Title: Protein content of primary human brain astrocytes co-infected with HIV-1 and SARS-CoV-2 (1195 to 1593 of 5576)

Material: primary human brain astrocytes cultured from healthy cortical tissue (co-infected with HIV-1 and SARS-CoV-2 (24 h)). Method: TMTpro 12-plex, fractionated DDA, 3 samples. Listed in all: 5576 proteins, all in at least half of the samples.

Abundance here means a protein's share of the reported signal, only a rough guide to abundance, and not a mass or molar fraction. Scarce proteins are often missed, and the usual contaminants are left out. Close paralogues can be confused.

1195. PHPT1 [Q9NRX4]: 160 ppm
1196. ATP2B1 [P20020]: 160 ppm
1197. PSMB5 [P28074]: 160 ppm
1198. EHD2 [Q9NZN4]: 160 ppm
1199. SNRPD1 [P62314]: 160 ppm
1200. MICOS13 [Q5XKP0]: 160 ppm
1201. NSFL1C [Q9UNZ2]: 160 ppm
1202. CDK11B [P21127]: 160 ppm
1203. DDX39B [Q13838]: 160 ppm
1204. PYCR2 [Q96C36]: 160 ppm
1205. NPLOC4 [Q8TAT6]: 160 ppm
1206. USP9X [Q93008]: 160 ppm
1207. EMD [P50402]: 160 ppm
1208. SNRPB2 [P08579]: 160 ppm
1209. AGK [Q53H12]: 160 ppm
1210. RCC2 [Q9P258]: 160 ppm
1211. P3H4 [Q92791]: 160 ppm
1212. NSUN2 [Q08J23]: 160 ppm
1213. ATAD1 [Q8NBU5]: 160 ppm
1214. CRYZ [Q08257]: 160 ppm
1215. PRKAR1A [P10644]: 160 ppm
1216. SNRPG [P62308]: 160 ppm
1217. RBM10 [P98175]: 160 ppm
1218. SLTM [Q9NWH9]: 160 ppm
1219. LARP1 [Q6PKG0]: 160 ppm
1220. NCSTN [Q92542]: 160 ppm
1221. DSG2 [Q14126]: 160 ppm
1222. GFM2 [Q969S9]: 160 ppm
1223. PGAM5 [Q96HS1]: 160 ppm
1224. GBP1 [P32455]: 160 ppm
1225. KLC1 [Q07866]: 160 ppm
1226. CTSC [P53634]: 160 ppm
1227. FEN1 [P39748]: 160 ppm
1228. RAB6A [P20340]: 160 ppm
1229. DCBLD2 [Q96PD2]: 160 ppm
1230. C3 [P01024]: 160 ppm
1231. PSMD14 [O00487]: 160 ppm
1232. INF2 [Q27J81]: 160 ppm
1233. CPOX [P36551]: 160 ppm
1234. NDUFC2 [O95298]: 160 ppm
1235. TOMM20 [Q15388]: 160 ppm
1236. RPS27L [Q71UM5]: 160 ppm
1237. YWHAB [P31946]: 160 ppm
1238. CSNK2A1 [P68400]: 160 ppm
1239. FAHD1 [Q6P587]: 160 ppm
1240. PSME3 [P61289]: 160 ppm
1241. RNH1 [P13489]: 160 ppm
1242. CIRBP [Q14011]: 160 ppm
1243. SNX2 [O60749]: 160 ppm
1244. DNAJB1 [P25685]: 160 ppm
1245. EIF3G [O75821]: 160 ppm
1246. RTRAF [Q9Y224]: 160 ppm
1247. NT5DC2 [Q9H857]: 160 ppm
1248. IDUA [P35475]: 150 ppm
1249. RAB1B [Q9H0U4]: 150 ppm
1250. CHP1 [Q99653]: 150 ppm
1251. NAP1L4 [Q99733]: 150 ppm
1252. ERGIC3 [Q9Y282]: 150 ppm
1253. CENPV [Q7Z7K6]: 150 ppm
1254. FKBP11 [Q9NYL4]: 150 ppm
1255. CRELD1 [Q96HD1]: 150 ppm
1256. ATAD3A [Q9NVI7]: 150 ppm
1257. DHRS7 [Q9Y394]: 150 ppm
1258. MYEF2 [Q9P2K5]: 150 ppm
1259. ATP6V1C1 [P21283]: 150 ppm
1260. ADAM9 [Q13443]: 150 ppm
1261. HGS [O14964]: 150 ppm
1262. ABCF1 [Q8NE71]: 150 ppm
1263. MCM6 [Q14566]: 150 ppm
1264. AKR1B10 [O60218]: 150 ppm
1265. CHMP4B [Q9H444]: 150 ppm
1266. NOP10 [Q9NPE3]: 150 ppm
1267. PSMD5 [Q16401]: 150 ppm
1268. APP [P05067]: 150 ppm
1269. COX5B [P10606]: 150 ppm
1270. INA [Q16352]: 150 ppm
1271. CYP51A1 [Q16850]: 150 ppm
1272. SUPT6H [Q7KZ85]: 150 ppm
1273. ANO6 [Q4KMQ2]: 150 ppm
1274. NAT10 [Q9H0A0]: 150 ppm
1275. PTMA [P06454]: 150 ppm
1276. MCM7 [P33993]: 150 ppm
1277. RPL36A [P83881]: 150 ppm
1278. LAMB2 [P55268]: 150 ppm
1279. CYB5A [P00167]: 150 ppm
1280. QKI [Q96PU8]: 150 ppm
1281. SCO1 [O75880]: 150 ppm
1282. GMPS [P49915]: 150 ppm
1283. IK [Q13123]: 150 ppm
1284. PSMB6 [P28072]: 150 ppm
1285. TLN2 [Q9Y4G6]: 150 ppm
1286. NDUFA10 [O95299]: 150 ppm
1287. POGLUT1 [Q8NBL1]: 150 ppm
1288. FUCA2 [Q9BTY2]: 150 ppm
1289. BCAP29 [Q9UHQ4]: 150 ppm
1290. ECI1 [P42126]: 150 ppm
1291. ITGB8 [P26012]: 150 ppm
1292. NANS [Q9NR45]: 150 ppm
1293. SON [P18583]: 150 ppm
1294. ADAM10 [O14672]: 150 ppm
1295. HACD3 [Q9P035]: 150 ppm
1296. NDUFS5 [O43920]: 150 ppm
1297. S100A13 [Q99584]: 150 ppm
1298. SLC25A10 [Q9UBX3]: 150 ppm
1299. CXCL6 [P80162]: 150 ppm
1300. BGN [P21810]: 150 ppm
1301. MTCH2 [Q9Y6C9]: 150 ppm
1302. PABPC4 [Q13310]: 150 ppm
1303. SUMF2 [Q8NBJ7]: 150 ppm
1304. GRPEL1 [Q9HAV7]: 150 ppm
1305. GALNT7 [Q86SF2]: 150 ppm
1306. ZNF326 [Q5BKZ1]: 150 ppm
1307. NUCB2 [P80303]: 150 ppm
1308. YBX1 [P67809]: 150 ppm
1309. YWHAH [Q04917]: 150 ppm
1310. CNPY3 [Q9BT09]: 150 ppm
1311. MAGED2 [Q9UNF1]: 150 ppm
1312. SPECC1 [Q5M775]: 150 ppm
1313. RNPS1 [Q15287]: 150 ppm
1314. CORO1B [Q9BR76]: 150 ppm
1315. FECH [P22830]: 150 ppm
1316. ABCB7 [O75027]: 150 ppm
1317. CYC1 [P08574]: 150 ppm
1318. DNAJC10 [Q8IXB1]: 140 ppm
1319. CD74 [P04233]: 140 ppm
1320. STXBP3 [O00186]: 140 ppm
1321. GNAI3 [P08754]: 140 ppm
1322. RAB18 [Q9NP72]: 140 ppm
1323. OLA1 [Q9NTK5]: 140 ppm
1324. GSR [P00390]: 140 ppm
1325. RAB32 [Q13637]: 140 ppm
1326. ERBIN [Q96RT1]: 140 ppm
1327. HDHD5 [Q9BXW7]: 140 ppm
1328. STEAP3 [Q658P3]: 140 ppm
1329. MRPS28 [Q9Y2Q9]: 140 ppm
1330. SRP72 [O76094]: 140 ppm
1331. SLC2A1 [P11166]: 140 ppm
1332. SH3BGRL [O75368]: 140 ppm
1333. HDGFL3 [Q9Y3E1]: 140 ppm
1334. IGF2BP1 [Q9NZI8]: 140 ppm
1335. RPL36 [Q9Y3U8]: 140 ppm
1336. ISG15 [P05161]: 140 ppm
1337. ELOC [Q15369]: 140 ppm
1338. H6PD [O95479]: 140 ppm
1339. POLR2B [P30876]: 140 ppm
1340. ABHD12 [Q8N2K0]: 140 ppm
1341. NIPSNAP1 [Q9BPW8]: 140 ppm
1342. ACOT1 [Q86TX2]: 140 ppm
1343. SNTB2 [Q13425]: 140 ppm
1344. TAP1 [Q03518]: 140 ppm
1345. TMEM14C [Q9P0S9]: 140 ppm
1346. GJA1 [P17302]: 140 ppm
1347. SUGP2 [Q8IX01]: 140 ppm
1348. APOO [Q9BUR5]: 140 ppm
1349. MCM5 [P33992]: 140 ppm
1350. DNAJB6 [O75190]: 140 ppm
1351. ZC3HAV1 [Q7Z2W4]: 140 ppm
1352. FKBP14 [Q9NWM8]: 140 ppm
1353. NDUFB10 [O96000]: 140 ppm
1354. TTYH3 [Q9C0H2]: 140 ppm
1355. SEPTIN11 [Q9NVA2]: 140 ppm
1356. STX4 [Q12846]: 140 ppm
1357. CISD1 [Q9NZ45]: 140 ppm
1358. PTPN11 [Q06124]: 140 ppm
1359. TMED7 [Q9Y3B3]: 140 ppm
1360. RMDN3 [Q96TC7]: 140 ppm
1361. CORO2B [Q9UQ03]: 140 ppm
1362. BCKDHA [P12694]: 140 ppm
1363. GRHPR [Q9UBQ7]: 140 ppm
1364. ENDOD1 [O94919]: 140 ppm
1365. DYNLL1 [P63167]: 140 ppm
1366. HARS1 [P12081]: 140 ppm
1367. MRPL43 [Q8N983]: 140 ppm
1368. LRRC17 [Q8N6Y2]: 140 ppm
1369. CAD [P27708]: 140 ppm
1370. SLC44A2 [Q8IWA5]: 140 ppm
1371. ILVBL [A1L0T0]: 140 ppm
1372. FAP [Q12884]: 130 ppm
1373. ATP6V0A1 [Q93050]: 130 ppm
1374. POGLUT3 [Q7Z4H8]: 130 ppm
1375. GET3 [O43681]: 130 ppm
1376. CYRIB [Q9NUQ9]: 130 ppm
1377. RPLP2 [P05387]: 130 ppm
1378. LAMA4 [Q16363]: 130 ppm
1379. ADAM17 [P78536]: 130 ppm
1380. FAF2 [Q96CS3]: 130 ppm
1381. UBE2I [P63279]: 130 ppm
1382. NUP107 [P57740]: 130 ppm
1383. GRSF1 [Q12849]: 130 ppm
1384. SRP54 [P61011]: 130 ppm
1385. PURB [Q96QR8]: 130 ppm
1386. ATP5MJ [P56378]: 130 ppm
1387. AGPS [O00116]: 130 ppm
1388. HMGCL [P35914]: 130 ppm
1389. ZFR [Q96KR1]: 130 ppm
1390. MPZL1 [O95297]: 130 ppm
1391. SLC4A7 [Q9Y6M7]: 130 ppm
1392. NME3 [Q13232]: 130 ppm
1393. COL8A1 [P27658]: 130 ppm
1394. SYNJ2BP [P57105]: 130 ppm
1395. RMDN1 [Q96DB5]: 130 ppm
1396. PDP1 [Q9P0J1]: 130 ppm
1397. LSM6 [P62312]: 130 ppm
1398. CLN5 [O75503]: 130 ppm
1399. BPNT2 [Q9NX62]: 130 ppm
1400. SNRPD3 [P62318]: 130 ppm
1401. AFAP1 [Q8N556]: 130 ppm
1402. CLPTM1 [O96005]: 130 ppm
1403. SRSF5 [Q13243]: 130 ppm
1404. CADM1 [Q9BY67]: 130 ppm
1405. NARS1 [O43776]: 130 ppm
1406. RHOG [P84095]: 130 ppm
1407. MINPP1 [Q9UNW1]: 130 ppm
1408. SEC62 [Q99442]: 130 ppm
1409. DAPK3 [O43293]: 130 ppm
1410. EEF1E1 [O43324]: 130 ppm
1411. TCEA1 [P23193]: 130 ppm
1412. LMCD1 [Q9NZU5]: 130 ppm
1413. NLN [Q9BYT8]: 130 ppm
1414. LYZ [P61626]: 130 ppm
1415. FKBP4 [Q02790]: 130 ppm
1416. PTCD3 [Q96EY7]: 130 ppm
1417. ZNF638 [Q14966]: 130 ppm
1418. MCM3 [P25205]: 130 ppm
1419. APLP2 [Q06481]: 130 ppm
1420. KDELR1 [P24390]: 130 ppm
1421. PDCD6 [O75340]: 130 ppm
1422. DNAJC19 [Q96DA6]: 130 ppm
1423. SF3A2 [Q15428]: 130 ppm
1424. SNRPB [P14678]: 130 ppm
1425. GLRX3 [O76003]: 130 ppm
1426. TMED5 [Q9Y3A6]: 130 ppm
1427. SEC23IP [Q9Y6Y8]: 130 ppm
1428. DNASE2 [O00115]: 130 ppm
1429. SLC25A20 [O43772]: 130 ppm
1430. NCLN [Q969V3]: 130 ppm
1431. CARS1 [P49589]: 130 ppm
1432. CPT2 [P23786]: 130 ppm
1433. ARPC5L [Q9BPX5]: 130 ppm
1434. RAB21 [Q9UL25]: 130 ppm
1435. AP1G1 [O43747]: 130 ppm
1436. THYN1 [Q9P016]: 130 ppm
1437. WDR82 [Q6UXN9]: 130 ppm
1438. THBS3 [P49746]: 130 ppm
1439. RAB35 [Q15286]: 130 ppm
1440. HEBP1 [Q9NRV9]: 130 ppm
1441. MRPL37 [Q9BZE1]: 130 ppm
1442. HLA-C [P10321]: 130 ppm
1443. NDUFAF2 [Q8N183]: 130 ppm
1444. WFS1 [O76024]: 130 ppm
1445. RCC1 [P18754]: 130 ppm
1446. MRPS23 [Q9Y3D9]: 130 ppm
1447. FAHD2A [Q96GK7]: 130 ppm
1448. AP2A2 [O94973]: 130 ppm
1449. RAB5C [P51148]: 130 ppm
1450. ACSS3 [Q9H6R3]: 130 ppm
1451. CWC15 [Q9P013]: 130 ppm
1452. SLC25A12 [O75746]: 130 ppm
1453. ANGPTL4 [Q9BY76]: 130 ppm
1454. GLO1 [Q04760]: 130 ppm
1455. CCDC6 [Q16204]: 130 ppm
1456. IDE [P14735]: 130 ppm
1457. GNAQ [P50148]: 130 ppm
1458. MTHFD2 [P13995]: 130 ppm
1459. NT5DC3 [Q86UY8]: 120 ppm
1460. PHF5A [Q7RTV0]: 120 ppm
1461. ALDH3A2 [P51648]: 120 ppm
1462. H2BC12 [O60814]: 120 ppm
1463. TXNDC12 [O95881]: 120 ppm
1464. HDAC1 [Q13547]: 120 ppm
1465. PSMB4 [P28070]: 120 ppm
1466. DNM1L [O00429]: 120 ppm
1467. GPX1 [P07203]: 120 ppm
1468. FKBP2 [P26885]: 120 ppm
1469. WDR18 [Q9BV38]: 120 ppm
1470. MAT2B [Q9NZL9]: 120 ppm
1471. COX6B1 [P14854]: 120 ppm
1472. PTGES3 [Q15185]: 120 ppm
1473. LIMS1 [P48059]: 120 ppm
1474. FABP7 [O15540]: 120 ppm
1475. CEMIP2 [Q9UHN6]: 120 ppm
1476. PRAF2 [O60831]: 120 ppm
1477. UBE2M [P61081]: 120 ppm
1478. NAA15 [Q9BXJ9]: 120 ppm
1479. NOC3L [Q8WTT2]: 120 ppm
1480. RER1 [O15258]: 120 ppm
1481. TNPO1 [Q92973]: 120 ppm
1482. EIF3F [O00303]: 120 ppm
1483. ALG2 [Q9H553]: 120 ppm
1484. PCMT1 [P22061]: 120 ppm
1485. ATP6AP1 [Q15904]: 120 ppm
1486. TBL2 [Q9Y4P3]: 120 ppm
1487. VWA1 [Q6PCB0]: 120 ppm
1488. SEC61A1 [P61619]: 120 ppm
1489. PRRC2C [Q9Y520]: 120 ppm
1490. TUBB6 [Q9BUF5]: 120 ppm
1491. NTM [Q9P121]: 120 ppm
1492. IGFBP7 [Q16270]: 120 ppm
1493. NACA [E9PAV3]: 120 ppm
1494. UGDH [O60701]: 120 ppm
1495. DYNC1LI2 [O43237]: 120 ppm
1496. EIF3H [O15372]: 120 ppm
1497. DDRGK1 [Q96HY6]: 120 ppm
1498. PAPPA [Q13219]: 120 ppm
1499. BAZ1B [Q9UIG0]: 120 ppm
1500. TRIP12 [Q14669]: 120 ppm
1501. NAGLU [P54802]: 120 ppm
1502. AKR7A2 [O43488]: 120 ppm
1503. SRSF2 [Q01130]: 120 ppm
1504. HSDL1 [Q3SXM5]: 120 ppm
1505. NAPA [P54920]: 120 ppm
1506. GPX7 [Q96SL4]: 120 ppm
1507. MRPL17 [Q9NRX2]: 120 ppm
1508. IFIT3 [O14879]: 120 ppm
1509. PIEZO1 [Q92508]: 120 ppm
1510. WDR12 [Q9GZL7]: 120 ppm
1511. AP1B1 [Q10567]: 120 ppm
1512. CAVIN3 [Q969G5]: 120 ppm
1513. MBOAT7 [Q96N66]: 120 ppm
1514. GSPT1 [P15170]: 120 ppm
1515. CERS2 [Q96G23]: 120 ppm
1516. GDI1 [P31150]: 120 ppm
1517. HSPH1 [Q92598]: 120 ppm
1518. ECPAS [Q5VYK3]: 120 ppm
1519. PARP4 [Q9UKK3]: 120 ppm
1520. HIBADH [P31937]: 120 ppm
1521. PREP [P48147]: 120 ppm
1522. NAPG [Q99747]: 120 ppm
1523. DCLK1 [O15075]: 120 ppm
1524. CLTA [P09496]: 120 ppm
1525. FTSJ3 [Q8IY81]: 120 ppm
1526. MECP2 [P51608]: 120 ppm
1527. TWF1 [Q12792]: 120 ppm
1528. THY1 [P04216]: 120 ppm
1529. SCRN1 [Q12765]: 120 ppm
1530. GNA13 [Q14344]: 120 ppm
1531. CD9 [P21926]: 120 ppm
1532. ACP2 [P11117]: 120 ppm
1533. FAM98B [Q52LJ0]: 120 ppm
1534. MRPL1 [Q9BYD6]: 120 ppm
1535. EIF1AX [P47813]: 120 ppm
1536. MARCKSL1 [P49006]: 120 ppm
1537. CNDP2 [Q96KP4]: 120 ppm
1538. TMEM33 [P57088]: 120 ppm
1539. ADK [P55263]: 120 ppm
1540. PIGT [Q969N2]: 120 ppm
1541. SLC30A9 [Q6PML9]: 120 ppm
1542. ARID1A [O14497]: 120 ppm
1543. RMND5A [Q9H871]: 120 ppm
1544. RPL37A [P61513]: 120 ppm
1545. COX7B [P24311]: 120 ppm
1546. CHMP5 [Q9NZZ3]: 120 ppm
1547. RALA [P11233]: 120 ppm
1548. NEFL [P07196]: 120 ppm
1549. VPS45 [Q9NRW7]: 120 ppm
1550. MRPL15 [Q9P015]: 120 ppm
1551. PSMB8 [P28062]: 120 ppm
1552. RAB5B [P61020]: 110 ppm
1553. GSS [P48637]: 110 ppm
1554. AP3B1 [O00203]: 110 ppm
1555. ATXN2L [Q8WWM7]: 110 ppm
1556. ACBD3 [Q9H3P7]: 110 ppm
1557. PTMS [P20962]: 110 ppm
1558. PCCA [P05165]: 110 ppm
1559. MCCC2 [Q9HCC0]: 110 ppm
1560. ISCU [Q9H1K1]: 110 ppm
1561. PDS5A [Q29RF7]: 110 ppm
1562. AASS [Q9UDR5]: 110 ppm
1563. GTPBP4 [Q9BZE4]: 110 ppm
1564. SMARCB1 [Q12824]: 110 ppm
1565. FAS [P25445]: 110 ppm
1566. ARPC4 [P59998]: 110 ppm
1567. LPP [Q93052]: 110 ppm
1568. DMAC2L [Q99766]: 110 ppm
1569. TXNL1 [O43396]: 110 ppm
1570. SSR1 [P43307]: 110 ppm
1571. CCPG1 [Q9ULG6]: 110 ppm
1572. SMARCA4 [P51532]: 110 ppm
1573. RDH14 [Q9HBH5]: 110 ppm
1574. TSN [Q15631]: 110 ppm
1575. TRIOBP [Q9H2D6]: 110 ppm
1576. CRIP2 [P52943]: 110 ppm
1577. POGLUT2 [Q6UW63]: 110 ppm
1578. DCXR [Q7Z4W1]: 110 ppm
1579. EPS15L1 [Q9UBC2]: 110 ppm
1580. OSBPL8 [Q9BZF1]: 110 ppm
1581. DOCK7 [Q96N67]: 110 ppm
1582. VPS29 [Q9UBQ0]: 110 ppm
1583. GALNT10 [Q86SR1]: 110 ppm
1584. CHMP1B [Q7LBR1]: 110 ppm
1585. SLC25A6 [P12236]: 110 ppm
1586. HEATR1 [Q9H583]: 110 ppm
1587. DAZAP1 [Q96EP5]: 110 ppm
1588. PELP1 [Q8IZL8]: 110 ppm
1589. TFG [Q92734]: 110 ppm
1590. SCAMP1 [O15126]: 110 ppm
1591. SH3BGRL3 [Q9H299]: 110 ppm
1592. EXOSC10 [Q01780]: 110 ppm
1593. CEMIP [Q8WUJ3]: 110 ppm